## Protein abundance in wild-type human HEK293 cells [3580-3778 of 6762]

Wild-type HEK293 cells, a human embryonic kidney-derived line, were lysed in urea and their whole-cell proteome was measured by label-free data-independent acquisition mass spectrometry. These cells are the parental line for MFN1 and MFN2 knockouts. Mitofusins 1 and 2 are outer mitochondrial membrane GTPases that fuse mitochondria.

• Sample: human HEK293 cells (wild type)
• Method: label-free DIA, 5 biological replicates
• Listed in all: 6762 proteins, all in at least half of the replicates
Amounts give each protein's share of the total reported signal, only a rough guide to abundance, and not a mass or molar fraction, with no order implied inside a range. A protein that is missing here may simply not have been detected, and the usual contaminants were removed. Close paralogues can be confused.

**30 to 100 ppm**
Mth938 domain-containing protein (AAMDC) [Q9H7C9]; Lysophosphatidylserine lipase ABHD12 (ABHD12) [Q8N2K0]; Acyl-CoA-binding domain-containing protein 5 (ACBD5) [Q5T8D3]; Acyl-CoA-binding domain-containing protein 6 (ACBD6) [Q9BR61]; Adhesion G protein-coupled receptor L2 (ADGRL2) [O95490]; Protein argonaute-2 (AGO2) [Q9UKV8]; Dolichyl pyrophosphate Man9GlcNAc2 alpha-1,3-glucosyltransferase (ALG6) [Q9Y672]; Anaphase-promoting complex subunit 5 (ANAPC5) [Q9UJX4]; Ankyrin repeat and LEM domain-containing protein 2 (ANKLE2) [Q86XL3]; AP-1 complex subunit sigma-2 (AP1S2) [P56377]; Adenomatous polyposis coli protein (APC) [P25054]; ADP-ribosylation factor GTPase-activating protein 2 (ARFGAP2) [Q8N6H7]; Arpin (ARPIN) [Q7Z6K5]; Autophagy-related protein 2 homolog B (ATG2B) [Q96BY7]; Galactosylgalactosylxylosylprotein 3-beta-glucuronosyltransferase 3 (B3GAT3) [O94766]; BCL-6 corepressor-like protein 1 (BCORL1) [Q5H9F3]; Polycomb complex protein BMI-1 (BMI1) [P35226]; BLOC-1-related complex subunit 5 (BORCS5) [Q969J3]; BLOC-1-related complex subunit 7 (BORCS7) [Q96B45].
Integrator complex assembly factor BRAT1 (BRAT1) [Q6PJG6]; Bromodomain-containing protein 1 (BRD1) [O95696]; Protein BRICK1 (BRK1) [Q8WUW1]; Uncharacterized protein C19orf47 (C19orf47) [Q8N9M1]; UPF0461 protein C5orf24 (C5orf24) [Q7Z6I8]; UPF0669 protein C6orf120 (C6orf120) [Q7Z4R8]; UPF0598 protein C8orf82 (C8orf82) [Q6P1X6]; Cell adhesion molecule 4 (CADM4) [Q8NFZ8]; Calcium/calmodulin-dependent protein kinase type 1 (CAMK1) [Q14012]; Calcium/calmodulin-dependent protein kinase type IV (CAMK4) [Q16566]; Cullin-associated NEDD8-dissociated protein 2 (CAND2) [O75155]; Caspase-3 (CASP3) [P42574]; Protein Daple (CCDC88C) [Q9P219]; Vacuolar fusion protein CCZ1 homolog B (CCZ1B/CCZ1) [P86790]; Cell division control protein 45 homolog (CDC45) [O75419]; Cell division cycle-associated protein 3 (CDCA3) [Q99618]; CDKN2A-interacting protein (CDKN2AIP) [Q9NXV6]; Cyclin-dependent kinase 4 inhibitor C (CDKN2C) [P42773]; Centrin-2 (CETN2) [P41208].
Small ribosomal subunit protein mS37 (CHCHD1) [Q96BP2]; Coiled-coil-helix-coiled-coil-helix domain-containing protein 5 (CHCHD5) [Q9BSY4]; Serine/threonine-protein kinase Chk2 (CHEK2) [O96017]; Charged multivesicular body protein 5 (CHMP5) [Q9NZZ3]; Charged multivesicular body protein 7 (CHMP7) [Q8WUX9]; Conserved oligomeric Golgi complex subunit 1 (COG1) [Q8WTW3]; Conserved oligomeric Golgi complex subunit 4 (COG4) [Q9H9E3]; Atypical kinase COQ8B, mitochondrial (COQ8B) [Q96D53]; Cytochrome c oxidase assembly protein COX19 (COX19) [Q49B96]; Casein kinase I isoform gamma-3 (CSNK1G3) [Q9Y6M4]; DDB1- and CUL4-associated factor 1 (DCAF1) [Q9Y4B6]; Deoxycytidine kinase (DCK) [P27707]; DnaJ homolog subfamily C member 17 (DNAJC17) [Q9NVM6]; Dedicator of cytokinesis protein 7 (DOCK7) [Q96N67]; Dystrobrevin alpha (DTNA) [Q9Y4J8]; Endothelin-converting enzyme 1 (ECE1) [P42892]; Evolutionarily conserved signaling intermediate in Toll pathway, mitochondrial (ECSIT) [Q9BQ95]; EH domain-containing protein 1 (EHD1) [Q9H4M9]; EARP and GARP complex-interacting protein 1 (EIPR1) [Q53HC9].
ETS-related transcription factor Elf-2 (ELF2) [Q15723]; Erbin (ERBIN) [Q96RT1]; Erlin-1 (ERLIN1) [O75477]; Exocyst complex component 6 (EXOC6) [Q8TAG9]; Glycosaminoglycan xylosylkinase (FAM20B) [O75063]; Protein farnesyltransferase/geranylgeranyltransferase type-1 subunit alpha (FNTA) [P49354]; FAD-dependent oxidoreductase domain-containing protein 1 (FOXRED1) [Q96CU9]; Tissue alpha-L-fucosidase (FUCA1) [P04066]; FUN14 domain-containing protein 2 (FUNDC2) [Q9BWH2]; Guanidinoacetate N-methyltransferase (GAMT) [Q14353]; Gem-associated protein 2 (GEMIN2) [O14893]; ADP-ribosylation factor-binding protein GGA2 (GGA2) [Q9UJY4]; Mannose-1-phosphate guanylyltransferase regulatory subunit alpha (GMPPA) [Q96IJ6]; Glypican-4 (GPC4) [O75487]; GPN-loop GTPase 1 (GPN1) [Q9HCN4]; G-protein-signaling modulator 1 (GPSM1) [Q86YR5]; Beta-adrenergic receptor kinase 1 (GRK2) [P25098]; G protein-coupled receptor kinase 6 (GRK6) [P43250]; 5-taurinomethyluridine-[tRNA] synthase subunit GTPB3, mitochondrial (GTPBP3) [Q969Y2].
HAUS augmin-like complex subunit 5 (HAUS5) [O94927]; Haloacid dehalogenase-like hydrolase domain-containing protein 2 (HDHD2) [Q9H0R4]; Homeobox protein Hox-A10 (HOXA10) [P31260]; Intraflagellar transport protein 22 homolog (IFT22) [Q9H7X7]; Integrin alpha-2 (ITGA2) [P17301]; Kinesin-like protein KIF20A (KIF20A) [O95235]; Kinesin-like protein KIF20B (KIF20B) [Q96Q89]; Histone-lysine N-methyltransferase 2B (KMT2B) [Q9UMN6]; LanC-like protein 2 (LANCL2) [Q9NS86]; LIM and senescent cell antigen-like-containing domain protein 1 (LIMS1) [P48059]; Leucyl-cystinyl aminopeptidase (LNPEP) [Q9UIQ6]; DISP complex protein LRCH3 (LRCH3) [Q96II8]; Volume-regulated anion channel subunit LRRC8A (LRRC8A) [Q8IWT6]; Leucine zipper protein 1 (LUZP1) [Q86V48]; Latexin (LXN) [Q9BS40]; MAP7 domain-containing protein 2 (MAP7D2) [Q96T17]; Mitogen-activated protein kinase 13 (MAPK13) [O15264]; Microtubule-associated protein tau (MAPT) [P10636]; Cell surface glycoprotein MUC18 (MCAM) [P43121].
Mediator of RNA polymerase II transcription subunit 18 (MED18) [Q9BUE0]; Protein MEMO1 (MEMO1) [Q9Y316]; N(6)-adenosine-methyltransferase catalytic subunit METTL3 (METTL3) [Q86U44]; rRNA N(6)-adenosine-methyltransferase METTL5 (METTL5) [Q9NRN9]; E3 ubiquitin-protein ligase MGRN1 (MGRN1) [O60291]; Mesoderm induction early response protein 1 (MIER1) [Q8N108]; Motile sperm domain-containing protein 2 (MOSPD2) [Q8NHP6]; MAGUK p55 subfamily member 2 (MPP2) [Q14168]; Methionine-R-sulfoxide reductase B3 (MSRB3) [Q8IXL7]; Methionine synthase (MTR) [Q99707]; Unconventional myosin-Va (MYO5A) [Q9Y4I1]; Alpha-N-acetylglucosaminidase (NAGLU) [P54802]; Protein NEDD1 (NEDD1) [Q8NHV4]; Neurofibromin (NF1) [P21359]; Nischarin (NISCH) [Q9Y2I1]; 60S ribosomal export protein NMD3 (NMD3) [Q96D46]; Nitric oxide-associated protein 1 (NOA1) [Q8NC60]; NPC intracellular cholesterol transporter 1 (NPC1) [O15118]; Histone-lysine N-methyltransferase, H3 lysine-36 specific (NSD1) [Q96L73].
ADP-ribose pyrophosphatase, mitochondrial (NUDT9) [Q9BW91]; FMR1-interacting protein NUFIP1 (NUFIP1) [Q9UHK0]; Proteasomal ATPase-associated factor 1 (PAAF1) [Q9BRP4]; Paralemmin-1 (PALM) [O75781]; Choline-phosphate cytidylyltransferase A (PCYT1A) [P49585]; Protein disulfide-isomerase A5 (PDIA5) [Q14554]; Pyruvate dehydrogenase phosphatase regulatory subunit, mitochondrial (PDPR) [Q8NCN5]; E3 SUMO-protein ligase PIAS1 (PIAS1) [O75925]; Phosphatidylinositol 4-phosphate 5-kinase type-1 alpha (PIP5K1A) [Q99755]; Serine/threonine-protein kinase PLK1 (PLK1) [P53350]; Arginine/serine-rich protein PNISR (PNISR) [Q8TF01]; DNA polymerase epsilon subunit 4 (POLE4) [Q9NR33]; Liprin-alpha-1 (PPFIA1) [Q13136]; Serine/threonine-protein phosphatase 2A catalytic subunit beta isoform (PPP2CB) [P62714]; Serine/threonine-protein phosphatase 4 regulatory subunit 3A (PPP4R3A) [Q6IN85]; Protein tyrosine phosphatase type IVA 1 (PTP4A1) [Q93096]; Receptor-type tyrosine-protein phosphatase kappa (PTPRK) [Q15262]; Peroxisomal membrane protein 2 (PXMP2) [Q9NR77]; Prenylated Rab acceptor protein 1 (RABAC1) [Q9UI14].
Rab GTPase-binding effector protein 1 (RABEP1) [Q15276]; RPA-related protein RADX (RADX) [Q6NSI4]; Ran guanine nucleotide release factor (RANGRF) [Q9HD47]; Rap1 GTPase-GDP dissociation stimulator 1 (RAP1GDS1) [P52306]; RNA-binding protein 7 (RBM7) [Q9Y580]; RNA-binding motif protein, X-linked 2 (RBMX2) [Q9Y388]; Receptor expression-enhancing protein 4 (REEP4) [Q9H6H4]; Reticulophagy regulator 3 (RETREG3) [Q86VR2]; Oligoribonuclease, mitochondrial (REXO2) [Q9Y3B8]; RAB7A-interacting MON1-CCZ1 complex subunit 1 (RIMOC1) [A6NDU8]; E3 ubiquitin-protein ligase RNF113A (RNF113A) [O15541]; Rho-associated protein kinase 2 (ROCK2) [O75116]; Putative RNA polymerase II subunit B1 CTD phosphatase RPAP2 (RPAP2) [Q8IXW5]; Protein S100-A13 (S100A13) [Q99584]; DNA-binding protein SATB2 (SATB2) [Q9UPW6]; Myotubularin-related protein 5 (SBF1) [O95248]; Sex comb on midleg-like protein 1 (SCML1) [Q9UN30]; Selenoprotein F (SELENOF) [O60613]; Leukocyte elastase inhibitor (SERPINB1) [P30740].
Actin-histidine N-methyltransferase (SETD3) [Q86TU7]; Histone-lysine N-methyltransferase SETD7 (SETD7) [Q8WTS6]; NAD-dependent protein deacetylase sirtuin-2 (SIRT2) [Q8IXJ6]; S-phase kinase-associated protein 2 (SKP2) [Q13309]; SLAIN motif-containing protein 2 (SLAIN2) [Q9P270]; Solute carrier family 25 member 33 (SLC25A33) [Q9BSK2]; Zinc transporter ZIP10 (SLC39A10) [Q9ULF5]; Metal cation symporter ZIP14 (SLC39A14) [Q15043]; Mothers against decapentaplegic homolog 3 (SMAD3) [P84022]; Structural maintenance of chromosomes protein 6 (SMC6) [Q96SB8]; Spindlin-1 (SPIN1) [Q9Y657]; Serine palmitoyltransferase 2 (SPTLC2) [O15270]; Stromal interaction molecule 1 (STIM1) [Q13586]; Striatin-3 (STRN3) [Q13033]; Syntaxin-binding protein 2 (STXBP2) [Q15833]; Synaptic vesicle glycoprotein 2A (SV2A) [Q7L0J3]; Synaptophysin (SYP) [P08247]; Transcription initiation factor TFIID subunit 10 (TAF10) [Q12962]; Transcription initiation factor TFIID subunit 6 (TAF6) [P49848].
Transcription factor Dp-1 (TFDP1) [Q14186]; Threonine synthase-like 1 (THNSL1) [Q8IYQ7]; Mitochondrial import inner membrane translocase subunit Tim17-A (TIMM17A) [Q99595]; Tumor necrosis factor receptor superfamily member 10B (TNFRSF10B) [O14763]; Trinucleotide repeat-containing gene 6B protein (TNRC6B) [Q9UPQ9]; tRNA-splicing endonuclease subunit Sen34 (TSEN34) [Q9BSV6]; Pre-rRNA-processing protein TSR2 homolog (TSR2) [Q969E8]; Tetratricopeptide repeat protein 27 (TTC27) [Q6P3X3]; Thioredoxin reductase 2, mitochondrial (TXNRD2) [Q9NNW7]; Peroxisomal leader peptide-processing protease (TYSND1) [Q2T9J0]; Ubiquitin-protein ligase E3A (UBE3A) [Q05086]; Ufm1-specific protease 2 (UFSP2) [Q9NUQ7]; Upstream stimulatory factor 2 (USF2) [Q15853]; Ubiquitin carboxyl-terminal hydrolase 47 (USP47) [Q96K76]; Vasodilator-stimulated phosphoprotein (VASP) [P50552]; Deubiquitinating protein VCPIP1 (VCPIP1) [Q96JH7]; Vezatin (VEZT) [Q9HBM0]; Vacuolar ATPase assembly protein VMA22 (VMA22) [Q96NT0]; Vacuolar protein sorting-associated protein 53 homolog (VPS53) [Q5VIR6].
von Willebrand factor A domain-containing protein 8 (VWA8) [A3KMH1]; WW domain-binding protein 4 (WBP4) [O75554]; tRNA (guanine-N(7)-)-methyltransferase non-catalytic subunit WDR4 (WDR4) [P57081]; WD repeat-containing protein 55 (WDR55) [Q9H6Y2]; Protein YIF1B (YIF1B) [Q5BJH7]; Zinc finger protein 292 (ZNF292) [O60281]; Zinc finger protein 318 (ZNF318) [Q5VUA4]; Cytoplasmic 60S subunit biogenesis factor ZNF622 (ZNF622) [Q969S3]; Zinc finger HIT domain-containing protein 3 (ZNHIT3) [Q15649].